MLX – Max-like protein X, Homo sapiens

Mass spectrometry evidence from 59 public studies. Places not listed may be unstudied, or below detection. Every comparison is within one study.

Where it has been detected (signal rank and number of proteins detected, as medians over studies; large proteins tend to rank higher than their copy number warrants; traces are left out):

soleus muscle — rank 820 of 5800 (1 study)
GP2d cells — rank 2000 of 6700 (1 study)
blood platelets — rank 1600 of 4100 (1 study)
hepatocytes — rank 2900 of 5100 (1 study)
pancreatic neuroendocrine neoplasm — rank 3700 of 7000 (1 study)
double-positive cells — rank 3400 of 5800 (1 study)
SK-N-BE(2) cells — rank 4000 of 7600 (1 study)
liver — rank 4100 of 7500 (2 studies)
NALM-6 cells — rank 4300 of 8100 (1 study)
KM12C cells — rank 3900 of 6800 (1 study)
KM12SM cells — rank 4000 of 6700 (1 study)
SW1463 cells — rank 4600 of 8600 (1 study)
RCC4 cells — rank 3900 of 6300 (1 study)
neurons — rank 3800 of 5800 (1 study)
SW620 cells — rank 4200 of 6800 (1 study)
MEL202 R625G-DEG cells — rank 4600 of 7900 (1 study)
HFFF-TERT fibroblasts (Homo sapiens with human cytomegalovirus) — rank 3900 of 5800 (1 study)
liver endothelial cells — rank 4900 of 8400 (1 study)
K562 cells — rank 4600 of 7300 (4 studies, 4200 to 5100)
Jurkat cells — rank 4600 of 7500 (1 study)
22Rv1 cells — rank 4600 of 7300 (1 study)
A549 cells (Homo sapiens with Simian adenovirus Y25 with Severe acute respiratory syndrome coronavirus 2) — rank 4300 of 6400 (1 study)
SW480 cells — rank 4500 of 6900 (1 study)
HEK293T cells — rank 4300 of 6300 (1 study)
jejunal enteroids — rank 4700 of 6700 (1 study)
Huh7 cells — rank 5000 of 7600 (1 study)
MV4-11 cells — rank 5300 of 8400 (2 studies, 4000 to 6600)
A549 cells — rank 5100 of 7800 (2 studies, 4100 to 6200)
Huh7 cells (Homo sapiens with Severe acute respiratory syndrome coronavirus 2) — rank 5100 of 7600 (1 study)
293T cells — rank 5100 of 7600 (1 study)
foreskin fibroblasts — rank 5600 of 9000 (1 study)
embryonic stem cells — rank 5600 of 9000 (1 study)
293T cells (Homo sapiens with Severe acute respiratory syndrome coronavirus 2) — rank 5200 of 7600 (1 study)
cardiac endothelial cells — rank 5500 of 8400 (1 study)
HUVEC — rank 5500 of 8500 (1 study)
LM2 cells — rank 5200 of 7400 (1 study)
COR-L24 cells — rank 5500 of 8500 (1 study)
HepG2 cells — rank 5600 of 8700 (2 studies, 5000 to 6200)
embryoid bodies — rank 5800 of 9000 (1 study)
brain endothelial cells — rank 5700 of 8500 (1 study)
MCF7 cells — rank 5900 of 8900 (1 study)
SK-MEL-28 cells — rank 7200 of 11000 (1 study)
LS180 cells — rank 7400 of 11000 (1 study)

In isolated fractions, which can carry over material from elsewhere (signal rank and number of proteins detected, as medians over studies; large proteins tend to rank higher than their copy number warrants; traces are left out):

SUM159PT cells, lipid droplets — rank 130 of 620 (1 study)

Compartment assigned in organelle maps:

cytosol, including cytoskeleton — NCI-H322 cells
mitochondrion (UniProt gives cytoplasm and nucleus) — HEK293 cells

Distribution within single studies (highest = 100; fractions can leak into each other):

HCC1599 cells 100, SUM185PE cells 62, MDA-MB-231 cells 62, HCC2157 cells 61, down to MDA-MB-453 cells 37
hepatocytes 100, hepatic stellate cells 15, liver sinusoidal endothelial cells 13, Kupffer cells 9
COG-LL-355h cells 100, NALM-6 cells 91, KOPN-8 cells 80, COG-LL-317 cells 76, down to HPB-ALL cells 25

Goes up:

influenza A virus infection (18 h) vs mock, in human A549 cells: 1.6x (n=3)
8 uM Bortezomib (4 h) vs untreated, proliferative cells, in human IMR90 lung fibroblasts: 2.6x (n=4)
8 uM Bortezomib (4 h) vs untreated, senescent cells, in human IMR90 lung fibroblasts: 2.6x (n=4)
day 12 vs day 0 of neuronal differentiation, in H9 human embryonic stem cells differentiating into induced neurons by NGN2 induction: 1.4x (n=2)
day 9 of differentiation vs day 0 iPSCs, in human Ff-I01 iPSCs differentiated into hepatocyte-like cells in 2D culture: 1.7x (n=3)
day 11 of differentiation vs day 0 iPSCs, in human Ff-I01 iPSCs differentiated into hepatocyte-like cells in 2D culture: 2.6x (n=3)
day 13 of differentiation vs day 0 iPSCs, in human Ff-I01 iPSCs differentiated into hepatocyte-like cells in 2D culture: 3.4x (n=3)
differentiation day 3 (72 h) vs proliferating myoblasts (day -1), in immortalized human KM155C25 skeletal muscle satellite cells: 1.4x (n=3)
differentiation day 4 (96 h) vs proliferating myoblasts (day -1), in immortalized human KM155C25 skeletal muscle satellite cells: 1.3x (n=3)
TGF-β1 vs untreated, in conditioned medium of human LX-2 hepatic stellate cell line: 2.4x (n=4)
transformed M1B26 cells vs MCF10A cells, in FACS-sorted green-labelled human M1B26 cells (transformed MCF10A derivative) vs FACS-sorted red-labelled human MCF10A breast epithelial cells: quantified only in M1B26 alone (n=5)
doxycycline-induced CDS2 knockout vs DMSO vehicle, in human MP41 uveal melanoma cells expressing Cas9 with a doxycycline-inducible CDS2 sgRNA: 1.4x (n=3)
doxycycline-induced CDS2 knockout vs DMSO vehicle, in human OMM2.5 uveal melanoma cells expressing Cas9 with a doxycycline-inducible CDS2 sgRNA: 1.3x (n=3)
RMC-7977 (168 h) vs DMSO, in human PANC-1 pancreatic cancer cells: 2x (n=3)
rosiglitazone vs DMSO (8 days), in in vitro differentiated human SGBS adipocytes: 1.7x (n=3)
differentiated vs undifferentiated, wild type, in human SH-SY5Y neuroblastoma cells: 2.9x (n=3)
VZV infection (48 h) vs uninfected, in human SK-N-BE2 neuroblastoma cells: 2x (n=12)
VZV infection (30 h) vs uninfected, in human SK-N-BE2 neuroblastoma cells: 1.8x (n=4)

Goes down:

embryoid body differentiation vs undifferentiated stem cells, in embryoid bodies differentiated from human HS980 embryonic stem cells vs human HS980 embryonic stem cells: 2.1x (n=3)
FLAG-UPF3A overexpression vs wild type, in human HEK293 cells: quantified only in wild type (n=4)
chronic heat stress 39 °C for 1 day vs 37 °C, Hsp90α knockout, in human HEK293T cells: 1.5x (n=3)
PNPLA3-I148M vs wild-type PNPLA3, both treated with oleic acid for 16 h, in human Hep3B hepatoma cells with endogenous PNPLA3 (HiBiT-tagged): 1.4x (n=8)
Torin2 (24 h) vs DMSO, in human HMC3 microglial cells: 1.8x (n=3)
MVA infection (12 h) vs mock-infected (12 h), in PMA-differentiated human THP-1 macrophages: 2.9x (n=2)
MVA infection with cytosine arabinoside (12 h) vs mock-infected (12 h), in PMA-differentiated human THP-1 macrophages: 2.9x (n=2)
reconditioning with whole blood vs decellularized, in tissue-engineered human veins: 1.4x (n=15)

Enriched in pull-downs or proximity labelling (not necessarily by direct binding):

PSMA4-BirA* pull-down vs BirA* alone, in streptavidin pull-downs from human HEK293T (Flp-In T-REx 293) cells with tetracycline-induced expression of the biotin ligase BirA*, grown with biotin: 3.4x (n=4)
PSMC2-BirA* pull-down vs BirA* alone, in streptavidin pull-downs from human HEK293T (Flp-In T-REx 293) cells with tetracycline-induced expression of the biotin ligase BirA*, grown with biotin: 5.3x (n=4)
wild-type consensus motif bait vs mutated consensus motif bait, in DNA-bait pull-downs from extracts of human acute leukemia cells: quantified only in consensus wild-type (n=4)
double-stranded ISD vs single-stranded ISD DNA, in nucleic acid affinity pull-downs from lysates of human THP-1 cells: 78x (n=3)

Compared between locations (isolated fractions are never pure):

hepatic stellate cells vs hepatocytes, in Homo sapiens: 6.3x lower (n=3)
liver sinusoidal endothelial cells vs hepatocytes, in Homo sapiens: 7.5x lower (n=3)

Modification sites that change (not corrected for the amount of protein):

S45 phosphorylation (Q9UH92): Salmonella infection for 2 h vs 30 min, in human HCT116 cells: 2.3x lower (n=3)
S48 phosphorylation (Q9UH92): cisplatin for 24 h vs untreated, V5 control cells, in human OVCAR5 ovarian cancer cells: 1.7x lower (n=4)
S48 phosphorylation (Q9UH92): cisplatin for 24 h vs untreated, V5-CT45 cells, in human OVCAR5 ovarian cancer cells: 2.2x lower (n=4)
S7 phosphorylation (Q9UH92): vvDD-IL2 vaccinia virus infection vs mock, in human PANC-1 pancreatic carcinoma cells: 1.5x higher (n=4)